**muscular LMNA-interacting protein (MLIP), Equus caballus**

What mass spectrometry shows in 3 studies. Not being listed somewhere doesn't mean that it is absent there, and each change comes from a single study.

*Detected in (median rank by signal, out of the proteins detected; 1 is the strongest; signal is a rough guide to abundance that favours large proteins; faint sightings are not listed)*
* right ventricle: #330 of 4600 (1 study)
* left ventricle: #440 of 3600 (2 studies, 290 to 590)
* right atrium: #470 of 3900 (2 studies, 300 to 630)
* left atrium: #530 of 3100 (3 studies, 340 to 690)